# ANXA1, Annexin in Chlorocebus sabaeus

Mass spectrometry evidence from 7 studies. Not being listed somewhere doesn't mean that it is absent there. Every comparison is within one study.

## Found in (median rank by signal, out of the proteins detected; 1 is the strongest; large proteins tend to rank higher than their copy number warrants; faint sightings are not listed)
Vero E6 cells (Chlorocebus sabaeus with Severe acute respiratory syndrome coronavirus 2); rank 58 of 2900 (6 studies, 18 to 170)
COS-7 cells; rank 96 of 7900 (1 study)
Vero E6 cells; rank 160 of 5100 (2 studies, 110 to 200)